yadG (Uncharacterized ABC transporter ATP-binding protein YadG), Escherichia coli [P36879]

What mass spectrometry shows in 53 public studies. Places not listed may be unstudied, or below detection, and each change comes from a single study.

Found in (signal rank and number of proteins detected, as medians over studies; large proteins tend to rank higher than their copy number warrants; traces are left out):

- cultured cells (Escherichia coli with Piromyces finnis) [#450 of 1600 (1 study)]
- cultured cells (Escherichia coli with Escherichia virus T7) [#620 of 2700 (1 study)]
- cultured cells (Escherichia coli with Escherichia phage hildybeyeler) [#980 of 2400 (1 study)]
- cultured cells [#890 of 1900 (44 studies, middle half 680 to 1000)]
- biofilm [#1100 of 2100 (2 studies, 930 to 1200)]

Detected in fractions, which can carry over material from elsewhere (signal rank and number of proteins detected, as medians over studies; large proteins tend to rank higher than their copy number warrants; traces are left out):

- cultured cells, protein aggregates [#120 of 2400 (1 study)]
- cultured cells, membrane vesicles, gradient fraction 3 [#120 of 1600 (1 study)]
- cultured cells, membrane vesicles, gradient fraction 4 [#130 of 2000 (1 study)]
- cultured cells, membrane vesicles, gradient fraction 5 [#130 of 2000 (1 study)]
- cultured cells, membrane vesicles, gradient fraction 2 [#94 of 760 (1 study)]
- cultured cells, membrane vesicles, gradient fraction 6 [#150 of 2000 (1 study)]
- cultured cells, membrane vesicles, gradient fraction 7 [#170 of 2000 (1 study)]
- cultured cells, membrane vesicles, gradient fraction 8 [#210 of 2000 (1 study)]
- cultured cells, membrane vesicles, gradient fraction 11 [#200 of 1900 (1 study)]
- cultured cells, 30S ribosomal particles [#160 of 1000 (1 study)]
- cultured cells, membrane vesicles [#210 of 1500 (1 study)]
- cultured cells, membranes [#240 of 1600 (2 studies, 170 to 320)]
- cultured cells, insoluble fraction [#340 of 2000 (2 studies, 260 to 420)]
- cultured cells, inclusion bodies [#280 of 1100 (1 study)]

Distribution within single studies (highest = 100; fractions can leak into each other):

- fractions of cultured cells: membrane vesicles, gradient fraction 3 100, membrane vesicles, gradient fraction 4 99, membrane vesicles, gradient fraction 2 87, membrane vesicles, gradient fraction 5 87, down to membrane vesicles 53
- fractions of cultured cells: Tris/SDS-soluble fraction 100, Tris/Triton X-100-soluble fraction 69

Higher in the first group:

- Escherichia coli MG1655 cells grown in LB; dnaKJ and lon deletion vs wild type: 1.6x (n=2)
- Escherichia coli K-12 cells; editing-deficient IleRS vs wild-type IleRS, both with clpB deletion and norvaline added: 1.6x (n=4)
- Escherichia coli W3110 Δrha cells carrying a rhamnose-inducible expression vector, grown in LB; periplasmic hGH production (DsbA signal peptide) vs empty vector: 1.9x (n=3)
- Escherichia coli K-12 MG1655 cells grown in Gutnick minimal medium and nitrogen-starved for 24 h; sdsR deletion vs wild type: 1.4x (n=3)
- Escherichia coli ATCC 25922 grown to early stationary phase in Mueller-Hinton broth; nitroxoline-resistant mutant M1 vs wild type: 3.2x (n=4)
- Escherichia coli ATCC 25922 grown to early stationary phase in Mueller-Hinton broth; nitroxoline-resistant mutant M7 vs wild type: 2.6x (n=4)
- Escherichia coli ATCC 25922 grown to early stationary phase in Mueller-Hinton broth; nitroxoline-resistant mutant M10 vs wild type: 4.3x (n=4)
- Escherichia coli K-12 MG1655 cultures; lon E240K suppressor vs rnpA49 parent, both at 30 C: 1.6x (n=2)

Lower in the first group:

- Escherichia coli K-12 MG1655 cultures; 5x rnpA49 amplification vs rnpA49 parent, both at 40 C: 1.5x (n=2)

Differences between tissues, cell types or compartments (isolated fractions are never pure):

- Escherichia coli K-12 MG1655 cells grown in LB to early stationary phase; Tris/Triton X-100-soluble fraction vs Tris-soluble fraction: quantified only in Triton-soluble (n=3)
- Escherichia coli K-12 MG1655 cells grown in LB to early stationary phase; Tris/SDS-soluble fraction vs Tris-soluble fraction: quantified only in SDS-soluble (n=3)